## 2,3-Dihydroxybutanoic acid

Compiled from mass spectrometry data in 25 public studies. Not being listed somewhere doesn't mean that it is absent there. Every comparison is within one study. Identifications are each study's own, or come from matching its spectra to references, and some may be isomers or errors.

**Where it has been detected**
• blood serum (Mus musculus)	6 studies
• blood serum (Homo sapiens)	5 studies
• liver (Mus musculus)	5 studies
• blood plasma (Homo sapiens)	3 studies
• blood plasma (Mus musculus)	2 studies
• inflorescence (Arabidopsis thaliana)	1 study
• leaf (Arabidopsis thaliana)	1 study
• root (Arabidopsis thaliana)	1 study
• feces (Felis catus)	1 study
• fruit (Fragaria x ananassa)	1 study
• cerebrospinal fluid (Homo sapiens)	1 study
• urine (Homo sapiens)	1 study
• leaf (Lactuca sativa)	1 study
• fruit (Malus domestica)	1 study
• juvenile (Metacarcinus magister)	1 study
• kidney (Mus musculus)	1 study
• lung (Mus musculus)	1 study
• cecal contents (Mus musculus with Clostridium sporogenes)	1 study
• feces (Mus musculus with Clostridium sporogenes)	1 study
• urine (Mus musculus)	1 study
• cecal contents (Mus musculus with Bacteroides thetaiotaomicron with Clostridium sporogenes with Escherichia coli)	1 study
• cecal contents (Mus musculus with Bacteroides thetaiotaomicron with Clostridium sporogenes with Escherichia coli with Clostridioides difficile)	1 study
• leaf (Ocimum basilicum)	1 study
• esophageal epithelium (Rattus norvegicus)	1 study
• fruit (Solanum lycopersicum)	1 study

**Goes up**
• serum of 15-month-old male mice | 16 h fast vs fed, wild type | 2-fold (n=6)
• serum of 15-month-old male mice | 16 h fast vs fed, SIRT1 overexpression | 1.7-fold (n=7)
• serum of 15-month-old male mice | 16 h fast vs fed, SIRT6 overexpression | 2.4-fold (n=6)
• serum of 15-month-old male mice | 4 h fast vs fed, SIRT6 overexpression | 1.9-fold (n=6)

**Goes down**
• feces of healthy adult domestic shorthair cats | clindamycin with placebo (days 26-28) vs baseline | 1.8-fold (n=8)
• feces of healthy adult domestic shorthair research cats | clindamycin with placebo (end of 21-day treatment) vs baseline | 4.6-fold (n=4)